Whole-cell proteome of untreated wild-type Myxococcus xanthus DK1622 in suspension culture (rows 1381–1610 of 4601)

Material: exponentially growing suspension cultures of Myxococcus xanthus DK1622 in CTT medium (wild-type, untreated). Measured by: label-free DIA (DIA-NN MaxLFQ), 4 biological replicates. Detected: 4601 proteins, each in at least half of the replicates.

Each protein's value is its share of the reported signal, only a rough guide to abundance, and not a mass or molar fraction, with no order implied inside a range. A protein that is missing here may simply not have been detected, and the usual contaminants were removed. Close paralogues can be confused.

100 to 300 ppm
{"Symbol": "aglU", "Accession": "Q1D806", "Description": "Adventurous gliding motility protein AglU"}
{"Symbol": "cefD", "Accession": "Q1D0C8", "Description": "Isopenicillin N epimerase"}
{"Symbol": "cheY4", "Accession": "Q1D8X2", "Description": "Response regulator CheY4"}
{"Symbol": "cynT", "Accession": "Q1D328", "Description": "Carbonic anhydrase"}
{"Symbol": "cysD", "Accession": "Q1D9W6", "Description": "Sulfate adenylyltransferase subunit 2"}
{"Symbol": "encD", "Accession": "Q1D9P3", "Description": "Encapsulin nanocompartment cargo protein EncD"}
{"Symbol": "folD1", "Accession": "Q1DA76", "Description": "Bifunctional protein FolD 1"}
{"Symbol": "frzF", "Accession": "Q1D4W0", "Description": "Protein methyltransferase FrzF"}
{"Symbol": "fucA", "Accession": "Q1CYL5", "Description": "L-fuculose phosphate aldolase"}
{"Symbol": "gmk", "Accession": "Q1D3A6", "Description": "Guanylate kinase"}
{"Symbol": "hscA", "Accession": "Q1D2G2", "Description": "Chaperone protein HscA homolog"}
{"Symbol": "leuS", "Accession": "Q1D366", "Description": "Leucine--tRNA ligase"}
{"Symbol": "mcp", "Accession": "Q1D8X3", "Description": "Methyl accepting chemotaxis protein"}
{"Symbol": "metF", "Accession": "Q1D7X5", "Description": "Methylenetetrahydrofolate reductase"}
{"Symbol": "MXAN_0024", "Accession": "Q1DGB6", "Description": "Exoribonuclease II"}
{"Symbol": "MXAN_0046", "Accession": "Q1DG94", "Description": "Immunity MXAN-0049 protein domain-containing protein"}
{"Symbol": "MXAN_0140", "Accession": "Q1DG00", "Description": "RNA-directed DNA polymerase domain protein"}
{"Symbol": "MXAN_0386", "Accession": "Q1DF07", "Description": "Glyoxalase family protein"}
{"Symbol": "MXAN_0446", "Accession": "Q1DF57", "Description": "DUF4340 domain-containing protein"}
{"Symbol": "MXAN_0512", "Accession": "Q1DEZ2", "Description": "Methyltransferase type 12 domain-containing protein"}
{"Symbol": "MXAN_0678", "Accession": "Q1DEH7", "Description": "Oxidoreductase, aldo/keto reductase family"}
{"Symbol": "MXAN_1133", "Accession": "Q1DD80", "Description": "Ribosomal RNA small subunit methyltransferase E"}
{"Symbol": "MXAN_1158", "Accession": "Q1DD55", "Description": "MIP18 family-like domain-containing protein"}
{"Symbol": "MXAN_1177", "Accession": "Q1DD36", "Description": "Uncharacterized protein"}
{"Symbol": "MXAN_1250", "Accession": "Q1DCW4", "Description": "RibD domain protein"}
{"Symbol": "MXAN_1366", "Accession": "Q1DCK0", "Description": "Uncharacterized protein"}
{"Symbol": "MXAN_1391", "Accession": "Q1DCH5", "Description": "S1 RNA binding domain protein"}
{"Symbol": "MXAN_1527", "Accession": "Q1DC44", "Description": "NAD dependent epimerase/dehydratase family protein"}
{"Symbol": "MXAN_1550", "Accession": "Q1DC21", "Description": "DUF4340 domain-containing protein"}
{"Symbol": "MXAN_1606", "Accession": "Q1DBW5", "Description": "Uncharacterized protein TP-0789 domain-containing protein"}
{"Symbol": "MXAN_1944", "Accession": "Q1DAZ1", "Description": "Glycosyl transferase, group 2 family protein"}
{"Symbol": "MXAN_1948", "Accession": "Q1DAY7", "Description": "TPR domain protein"}
{"Symbol": "MXAN_2060", "Accession": "Q1DAN4", "Description": "Gamma-butyrobetaine hydroxylase-like N-terminal domain-containing protein"}
{"Symbol": "MXAN_2077", "Accession": "Q1DAL7", "Description": "Protein kinase domain protein"}
{"Symbol": "MXAN_2426", "Accession": "Q1D9M7", "Description": "Uncharacterized protein"}
{"Symbol": "MXAN_2563", "Accession": "Q1D991", "Description": "Putative lipoprotein"}
{"Symbol": "MXAN_2567", "Accession": "Q1D987", "Description": "Peptidase, M50A (S2P protease) subfamily"}
{"Symbol": "MXAN_2587", "Accession": "Q1D967", "Description": "Rhodanese domain-containing protein"}
{"Symbol": "MXAN_2703", "Accession": "Q1D8V3", "Description": "Putative cAMP phosphodiesterases class-II"}
{"Symbol": "MXAN_2758", "Accession": "Q1D8P8", "Description": "Iron-sulfur cluster-binding protein, Rieske family"}
{"Symbol": "MXAN_2852", "Accession": "Q1D8G0", "Description": "Amidase family protein"}
{"Symbol": "MXAN_3143", "Accession": "Q1D7M7", "Description": "Putative xanthine dehydrogenase"}
{"Symbol": "MXAN_3208", "Accession": "Q1D7G4", "Description": "ABC transporter, ATP-binding protein"}
{"Symbol": "MXAN_3215", "Accession": "Q1D7F7", "Description": "ActC"}
{"Symbol": "MXAN_3338", "Accession": "Q1D736", "Description": "Serine/threonine protein kinase"}
{"Symbol": "MXAN_3521", "Accession": "Q1D6K8", "Description": "3-dehydroquinate synthase"}
{"Symbol": "MXAN_3527", "Accession": "Q1D6K2", "Description": "Isochorismate synthase"}
{"Symbol": "MXAN_3575", "Accession": "Q1D6F8", "Description": "VOC domain-containing protein"}
{"Symbol": "MXAN_3780", "Accession": "Q1D5W1", "Description": "Patatin-like phospholipase family protein"}
{"Symbol": "MXAN_3905", "Accession": "Q1D5I8", "Description": "Efflux transporter, outer membrane efflux protein"}
{"Symbol": "MXAN_4027", "Accession": "Q1D567", "Description": "NAD-dependent epimerase/dehydratase domain-containing protein"}
{"Symbol": "MXAN_4104", "Accession": "Q1D4Z1", "Description": "Uncharacterized protein"}
{"Symbol": "MXAN_4174", "Accession": "Q1D4S4", "Description": "ABC transporter, ATP-binding protein"}
{"Symbol": "MXAN_4177", "Accession": "Q1D4S1", "Description": "Yip1 domain-containing protein"}
{"Symbol": "MXAN_4236", "Accession": "Q1D4L2", "Description": "CBS domain protein"}
{"Symbol": "MXAN_4292", "Accession": "Q1D4F6", "Description": "Polyketide synthase"}
{"Symbol": "MXAN_4392", "Accession": "Q1D458", "Description": "Putative esterase"}
{"Symbol": "MXAN_4479", "Accession": "Q1D3X5", "Description": "Putative serine/threonine protein kinase"}
{"Symbol": "MXAN_4631", "Accession": "Q1D3H6", "Description": "Cytokinin riboside 5'-monophosphate phosphoribohydrolase"}
{"Symbol": "MXAN_4650", "Accession": "Q1D3F7", "Description": "Type II secretion system protein F domain protein"}
{"Symbol": "MXAN_4700", "Accession": "Q1D3A7", "Description": "Serine/threonine protein kinase"}
{"Symbol": "MXAN_4728", "Accession": "Q1D383", "Description": "Outer membrane protein assembly factor BamA"}
{"Symbol": "MXAN_4741", "Accession": "Q1D370", "Description": "MazG family protein"}
{"Symbol": "MXAN_5159", "Accession": "Q1D211", "Description": "DnaK family protein"}
{"Symbol": "MXAN_5173", "Accession": "Q1D1Z7", "Description": "HEXXH motif domain-containing protein"}
{"Symbol": "MXAN_5175", "Accession": "Q1D1Z5", "Description": "Uncharacterized protein"}
{"Symbol": "MXAN_5197", "Accession": "Q1D1X3", "Description": "Thioredoxin domain protein"}
{"Symbol": "MXAN_5266", "Accession": "Q1D1Q5", "Description": "Uncharacterized protein"}
{"Symbol": "MXAN_5389", "Accession": "Q1D1D7", "Description": "Thioester reductase (TE) domain-containing protein"}
{"Symbol": "MXAN_5499", "Accession": "Q1D131", "Description": "Tetratricopeptide repeat protein"}
{"Symbol": "MXAN_5505", "Accession": "Q1D125", "Description": "Response regulator"}
{"Symbol": "MXAN_5551", "Accession": "Q1D0Y3", "Description": "SEC-C motif domain protein"}
{"Symbol": "MXAN_5568", "Accession": "Q1D0W6", "Description": "RlmI-like PUA domain-containing protein"}
{"Symbol": "MXAN_5727", "Accession": "Q1D0F8", "Description": "Uncharacterized protein"}
{"Symbol": "MXAN_5738", "Accession": "Q1D0E8", "Description": "PEGA domain-containing protein"}
{"Symbol": "MXAN_5759", "Accession": "Q1D0C7", "Description": "Phosphatase, Ppx/GppA family"}
{"Symbol": "MXAN_5792", "Accession": "Q1D094", "Description": "Putative lipoprotein"}
{"Symbol": "MXAN_5839", "Accession": "Q1D047", "Description": "Peptidase, U32 family"}
{"Symbol": "MXAN_5867", "Accession": "Q1D019", "Description": "Farnesoic acid O-methyl transferase domain-containing protein"}
{"Symbol": "MXAN_5978", "Accession": "Q1CZR0", "Description": "Putative phosphonate-binding protein"}
{"Symbol": "MXAN_6004", "Accession": "Q1CZN4", "Description": "Methyltransferase type 12"}
{"Symbol": "MXAN_6089", "Accession": "Q1CZE9", "Description": "Putative cytochrome c oxidase, subunit IV"}
{"Symbol": "MXAN_6245", "Accession": "Q1CYZ9", "Description": "Kelch motif/HYR domain protein"}
{"Symbol": "MXAN_6305", "Accession": "Q1CYU3", "Description": "Peptidase, M50 family"}
{"Symbol": "MXAN_6381", "Accession": "Q1CYL8", "Description": "Lipoprotein"}
{"Symbol": "MXAN_6460", "Accession": "Q1CYE0", "Description": "Conserved domain protein"}
{"Symbol": "MXAN_6518", "Accession": "Q1CY82", "Description": "Toluene tolerance protein"}
{"Symbol": "MXAN_6535", "Accession": "Q1CY66", "Description": "PTS system, mannose/fructose/sorbose family, IIA component"}
{"Symbol": "MXAN_6658", "Accession": "Q1CXU8", "Description": "Putative lipoprotein"}
{"Symbol": "MXAN_6868", "Accession": "Q1CX88", "Description": "6-carboxy-5,6,7,8-tetrahydropterin synthase"}
{"Symbol": "MXAN_6962", "Accession": "Q1CWZ6", "Description": "Methyl-accepting chemotaxis protein"}
{"Symbol": "MXAN_7025", "Accession": "Q1CWT5", "Description": "DnaK family protein"}
{"Symbol": "MXAN_7331", "Accession": "Q1CVX9", "Description": "TonB-dependent receptor"}
{"Symbol": "MXAN_7381", "Accession": "Q1CVT5", "Description": "Iron-sulfur cluster-binding protein, Rieske family"}
{"Symbol": "nhaA2", "Accession": "Q1CZI3", "Description": "Na(+)/H(+) antiporter NhaA 2"}
{"Symbol": "pkn13", "Accession": "Q1DGB7", "Description": "Serine/threonine kinase PKN13"}
{"Symbol": "popC", "Accession": "Q1DFT5", "Description": "Subtilisin-like protease PopC"}
{"Symbol": "pph1", "Accession": "Q1DAQ0", "Description": "Protein phosphatase 1"}
{"Symbol": "rfbB", "Accession": "Q1D3I3", "Description": "O-antigen ABC exporter, ATP-binding protein"}
{"Symbol": "rfbC", "Accession": "Q1D3J5", "Description": "dTDP-4-dehydrorhamnose 3,5-epimerase"}
{"Symbol": "rimP", "Accession": "Q1DAM9", "Description": "Ribosome maturation factor RimP"}
{"Symbol": "rpmF", "Accession": "Q1D338", "Description": "Large ribosomal subunit protein bL32"}
{"Symbol": "rpoN", "Accession": "Q1DDF1", "Description": "RNA polymerase sigma-54 factor"}
{"Symbol": "rsmA", "Accession": "Q1DAP2", "Description": "Ribosomal RNA small subunit methyltransferase A"}
{"Symbol": "rsmB", "Accession": "Q1DCG5", "Description": "Ribosomal RNA small subunit methyltransferase B"}
{"Symbol": "slyD", "Accession": "Q1D9P9", "Description": "Peptidyl-prolyl cis-trans isomerase"}
{"Symbol": "tolR", "Accession": "Q1D0D2", "Description": "Transport energizing protein TolR"}

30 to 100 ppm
{"Gene": "cheA4", "Accession": "Q1D8X0", "Description": "Sensor histidine kinase/response regulator CheA4"}
{"Gene": "cheW", "Accession": "Q1D8X5", "Description": "Chemotaxis coupling protein CheW"}
{"Gene": "difG", "Accession": "Q1CXR5", "Description": "Fibril biogenesis regulator DifG"}
{"Gene": "dnaE", "Accession": "Q1D042", "Description": "DNA-directed DNA polymerase"}
{"Gene": "exoD", "Accession": "Q1CW58", "Description": "Exopolysaccharide synthesis protein ExoD"}
{"Gene": "ftsA", "Accession": "Q1D0T5", "Description": "Cell division protein ftsA"}
{"Gene": "gdhA", "Accession": "Q1D013", "Description": "Glutamate dehydrogenase"}
{"Gene": "glgA", "Accession": "Q1DCS0", "Description": "Glycogen synthase"}
{"Gene": "glgC", "Accession": "Q1DC47", "Description": "Glucose-1-phosphate adenylyltransferase"}
{"Gene": "holA", "Accession": "Q1D8K5", "Description": "DNA polymerase III, delta subunit"}
{"Gene": "hprK", "Accession": "Q1CY36", "Description": "HPr kinase/phosphorylase"}
{"Gene": "hutF", "Accession": "Q1DDK2", "Description": "Formiminoglutamate deiminase"}
{"Gene": "kdsB", "Accession": "Q1DDB3", "Description": "3-deoxy-manno-octulosonate cytidylyltransferase"}
{"Gene": "kmo", "Accession": "Q1DDU6", "Description": "Kynurenine 3-monooxygenase"}
{"Gene": "kynA", "Accession": "Q1CVR6", "Description": "Tryptophan 2,3-dioxygenase"}
{"Gene": "lepB", "Accession": "Q1D6M0", "Description": "Signal peptidase I"}
{"Gene": "MXAN_0075", "Accession": "Q1DG65", "Description": "WD40-like repeat/amidohydrolase domain protein"}
{"Gene": "MXAN_0214", "Accession": "Q1DFS7", "Description": "Transcriptional regulator, TetR family"}
{"Gene": "MXAN_0422", "Accession": "Q1DF80", "Description": "Acyl-CoA dehydrogenase"}
{"Gene": "MXAN_0617", "Accession": "Q1DEN8", "Description": "Putative carbonic anhydrase"}
{"Gene": "MXAN_0618", "Accession": "Q1DEN7", "Description": "Dihydroxyacetone kinase family protein"}
{"Gene": "MXAN_0644", "Accession": "Q1DEL1", "Description": "Peptidase, M1 (Aminopeptidase N) family"}
{"Gene": "MXAN_0721", "Accession": "Q1DED4", "Description": "Heme ABC transporter, ATP-binding protein"}
{"Gene": "MXAN_0742", "Accession": "Q1DEB5", "Description": "Uncharacterized protein"}
{"Gene": "MXAN_0923", "Accession": "Q1DDT9", "Description": "Oxidoreductase, short chain dehydrogenase/reductase family"}
{"Gene": "MXAN_0977", "Accession": "Q1DDN5", "Description": "Di-haem cytochrome-c peroxidase"}
{"Gene": "MXAN_1273", "Accession": "Q1DCU3", "Description": "Adenylate and guanylate cyclase catalytic domain protein"}
{"Gene": "MXAN_1285", "Accession": "Q1DCT1", "Description": "Tryptophan halogenase"}
{"Gene": "MXAN_1372", "Accession": "Q1DCJ4", "Description": "Uncharacterized protein"}
{"Gene": "MXAN_1378", "Accession": "Q1DCI8", "Description": "Response regulator"}
{"Gene": "MXAN_1404", "Accession": "Q1DCG2", "Description": "Teichoic acid biosynthesis protein"}
{"Gene": "MXAN_1412", "Accession": "Q1DCF4", "Description": "Putative serine/threonine protein phosphatase"}
{"Gene": "MXAN_1570", "Accession": "Q1DC01", "Description": "Aminotransferase, class V"}
{"Gene": "MXAN_1595", "Accession": "Q1DBX6", "Description": "NAD-dependent epimerase/dehydratase domain-containing protein"}
{"Gene": "MXAN_1612", "Accession": "Q1DBV9", "Description": "Uncharacterized protein"}
{"Gene": "MXAN_1676", "Accession": "Q1DBP5", "Description": "Oxidase, FAD binding"}
{"Gene": "MXAN_1766", "Accession": "Q1DBF7", "Description": "RibD domain protein"}
{"Gene": "MXAN_1892", "Accession": "Q1DB36", "Description": "Putative serine/threonine protein kinase"}
{"Gene": "MXAN_1919", "Accession": "Q1DB10", "Description": "TonB family protein"}
{"Gene": "MXAN_1955", "Accession": "Q1DAY0", "Description": "Cys/Met metabolism PLP-dependent enzyme"}
{"Gene": "MXAN_1988", "Accession": "Q1DAV0", "Description": "RlmI-like PUA domain-containing protein"}
{"Gene": "MXAN_1998", "Accession": "Q1DAU0", "Description": "Putative competence lipoprotein ComL"}
{"Gene": "MXAN_2036", "Accession": "Q1DAQ8", "Description": "Uncharacterized protein"}
{"Gene": "MXAN_2045", "Accession": "Q1DAP9", "Description": "DUF192 domain-containing protein"}
{"Gene": "MXAN_2087", "Accession": "Q1DAK7", "Description": "Uncharacterized protein"}
{"Gene": "MXAN_2262", "Accession": "Q1DA40", "Description": "LAO/AO transport system ATPase"}
{"Gene": "MXAN_2290", "Accession": "Q1DA12", "Description": "Putative lipoprotein"}
{"Gene": "MXAN_2293", "Accession": "Q1DA09", "Description": "Methyltransferase"}
{"Gene": "MXAN_2296", "Accession": "Q1DA06", "Description": "O-methyltransferase family protein"}
{"Gene": "MXAN_2320", "Accession": "Q1D9Y3", "Description": "Nucleotidyltransferase"}
{"Gene": "MXAN_2344", "Accession": "Q1D9V9", "Description": "Uncharacterized protein"}
{"Gene": "MXAN_2399", "Accession": "Q1D9Q4", "Description": "Serine/threonine-protein kinase"}
{"Gene": "MXAN_2428", "Accession": "Q1D9M5", "Description": "ABC3 transporter permease C-terminal domain-containing protein"}
{"Gene": "MXAN_2483", "Accession": "Q1D9H0", "Description": "Type II DNA topoisomerase, B subunit"}
{"Gene": "MXAN_2532", "Accession": "Q1D9C2", "Description": "Oxidoreductase, zinc-binding dehydrogenase family"}
{"Gene": "MXAN_2662", "Accession": "Q1D8Z2", "Description": "Hydrolase, NUDIX family"}
{"Gene": "MXAN_2696", "Accession": "Q1D8W0", "Description": "Desaturase"}
{"Gene": "MXAN_2811", "Accession": "Q1D8J5", "Description": "Oxidoreductase, FAD-dependent"}
{"Gene": "MXAN_2882", "Accession": "Q1D8D0", "Description": "Antibiotic biosynthesis monooxygenase family protein"}
{"Gene": "MXAN_2885", "Accession": "Q1D8C7", "Description": "Rossmann fold nucleotide-binding protein"}
{"Gene": "MXAN_2915", "Accession": "Q1D897", "Description": "Putative adventurous gliding motility protein"}
{"Gene": "MXAN_2966", "Accession": "Q1D848", "Description": "Transcriptional regulator, Mar family"}
{"Gene": "MXAN_2969", "Accession": "Q1D845", "Description": "Acyl-CoA dehydrogenase"}
{"Gene": "MXAN_3018", "Accession": "Q1D7Z6", "Description": "FAS1-like dehydratase domain-containing protein"}
{"Gene": "MXAN_3169", "Accession": "Q1D7K1", "Description": "Putative membrane protein"}
{"Gene": "MXAN_3201", "Accession": "Q1D7H1", "Description": "FHA domain protein"}
{"Gene": "MXAN_3498", "Accession": "Q1D6N1", "Description": "tRNA nucleotidyltransferase/poly(A) polymerase family protein"}
{"Gene": "MXAN_3513", "Accession": "Q1D6L6", "Description": "Uncharacterized protein"}
{"Gene": "MXAN_3736", "Accession": "Q1D602", "Description": "TPR domain protein"}
{"Gene": "MXAN_3753", "Accession": "Q1D5Y8", "Description": "Hydroxymethylglutaryl-CoA lyase"}
{"Gene": "MXAN_3785", "Accession": "Q1D5V6", "Description": "Uncharacterized protein"}
{"Gene": "MXAN_3811", "Accession": "Q1D5T0", "Description": "Sigma-54 dependent DNA-binding reponse regulator"}
{"Gene": "MXAN_3914", "Accession": "Q1D5H9", "Description": "PepSY-associated TM helix domain protein"}
{"Gene": "MXAN_3949", "Accession": "Q1D5E4", "Description": "Acyl carrier protein"}
{"Gene": "MXAN_3957", "Accession": "Q1D5D6", "Description": "Lipoprotein"}
{"Gene": "MXAN_3969", "Accession": "Q1D5C4", "Description": "1-acyl-sn-glycerol-3-phosphate acyltransferase"}
{"Gene": "MXAN_4044", "Accession": "Q1D550", "Description": "Cytidine and deoxycytidylate deaminase zinc-binding domain protein"}
{"Gene": "MXAN_4074", "Accession": "Q1D521", "Description": "ABC transporter, ATP-binding protein"}
{"Gene": "MXAN_4081", "Accession": "Q1D514", "Description": "Putative ATP-dependent RNA helicase RhlE"}
{"Gene": "MXAN_4297", "Accession": "Q1D4F1", "Description": "Polyketide synthase"}
{"Gene": "MXAN_4300", "Accession": "Q1D4E8", "Description": "Polyketide synthase type I"}
{"Gene": "MXAN_4330", "Accession": "Q1D4B9", "Description": "Periplasmic serine protease, DO/DeqQ family"}
{"Gene": "MXAN_4373", "Accession": "Q1D477", "Description": "Serine/threonine protein kinase"}
{"Gene": "MXAN_4595", "Accession": "Q1D3L0", "Description": "Non-ribosomal peptide synthase"}
{"Gene": "MXAN_4710", "Accession": "Q1D3A1", "Description": "Phosphofructokinase"}
{"Gene": "MXAN_4738", "Accession": "Q1D373", "Description": "PhoH family protein"}
{"Gene": "MXAN_4831", "Accession": "Q1D2Y1", "Description": "Putative lipoprotein"}
{"Gene": "MXAN_5003", "Accession": "Q1D2G4", "Description": "Iron-sulfur cluster assembly accessory protein"}
{"Gene": "MXAN_5047", "Accession": "Q1D2C1", "Description": "Uncharacterized protein"}
{"Gene": "MXAN_5058", "Accession": "Q1D2B0", "Description": "Ribonucleoside-diphosphate reductase subunit beta"}
{"Gene": "MXAN_5089", "Accession": "Q1D280", "Description": "DUF1844 domain-containing protein"}
{"Gene": "MXAN_5192", "Accession": "Q1D1X8", "Description": "PBS lyase HEAT repeat-like domain protein"}
{"Gene": "MXAN_5228", "Accession": "Q1D1U3", "Description": "Putative lipoprotein"}
{"Gene": "MXAN_5311", "Accession": "Q1D1L1", "Description": "Periplasmic heavy metal sensor"}
{"Gene": "MXAN_5317", "Accession": "Q1D1K5", "Description": "Putative daunorubicin resistance ABC transporter, ATP-binding subunit"}
{"Gene": "MXAN_5361", "Accession": "Q1D1G2", "Description": "Putative 5`-nucleotidase"}
{"Gene": "MXAN_5416", "Accession": "Q1D1B0", "Description": "Ferritin"}
{"Gene": "MXAN_5471", "Accession": "Q1D159", "Description": "Glutathione S-transferase domain protein"}
{"Gene": "MXAN_5587", "Accession": "Q1D0U7", "Description": "Lipoprotein"}
{"Gene": "MXAN_5626", "Accession": "Q1D0Q8", "Description": "Uncharacterized protein"}
{"Gene": "MXAN_5737", "Accession": "Q1D0E9", "Description": "Putative lipoprotein"}
{"Gene": "MXAN_5765", "Accession": "Q1D0C1", "Description": "Putative general secretion pathway protein A"}
{"Gene": "MXAN_5819", "Accession": "Q1D067", "Description": "Conserved domain protein"}
{"Gene": "MXAN_5849", "Accession": "Q1D037", "Description": "WGR domain protein"}
{"Gene": "MXAN_6030", "Accession": "Q1CZK8", "Description": "CheW-like domain-containing protein"}
{"Gene": "MXAN_6032", "Accession": "Q1CZK6", "Description": "Putative response regulator/chemotaxis protein CheW"}
{"Gene": "MXAN_6046", "Accession": "Q1CZJ2", "Description": "Response regulator"}
{"Gene": "MXAN_6192", "Accession": "Q1CZ50", "Description": "PIG-L family deacetylase"}
{"Gene": "MXAN_6698", "Accession": "Q1CXQ8", "Description": "Uncharacterized protein"}
{"Gene": "MXAN_6758", "Accession": "Q1CXJ8", "Description": "Putative zinc-finger domain-containing protein"}
{"Gene": "MXAN_6784", "Accession": "Q1CXH2", "Description": "Glycosyl transferase, group 2 family protein"}
{"Gene": "MXAN_7024", "Accession": "Q1CWT6", "Description": "Response regulator"}
{"Gene": "MXAN_7145", "Accession": "Q1CWG5", "Description": "ABC transporter, ATP-binding protein"}
{"Gene": "MXAN_7196", "Accession": "Q1CWB4", "Description": "PEGA domain-containing protein"}
{"Gene": "nudC", "Accession": "Q1DF24", "Description": "NADH pyrophosphatase"}
{"Gene": "nuoK", "Accession": "Q1DDD0", "Description": "NADH-quinone oxidoreductase subunit K"}
{"Gene": "phoP1", "Accession": "Q1D334", "Description": "DNA-binding response regulator phoP1"}
{"Gene": "plsX", "Accession": "Q1D9B1", "Description": "Phosphate acyltransferase"}
{"Gene": "prfA", "Accession": "Q1D2Q9", "Description": "Peptide chain release factor 1"}
{"Gene": "rfbA", "Accession": "Q1D3J4", "Description": "Glucose-1-phosphate thymidylyltransferase"}
{"Gene": "rsmI", "Accession": "Q1D6H8", "Description": "Ribosomal RNA small subunit methyltransferase I"}
{"Gene": "serB", "Accession": "Q1DDC4", "Description": "ACT domain protein/phosphoserine phosphatase SerB"}
{"Gene": "ybeY", "Accession": "Q1D375", "Description": "Endoribonuclease YbeY"}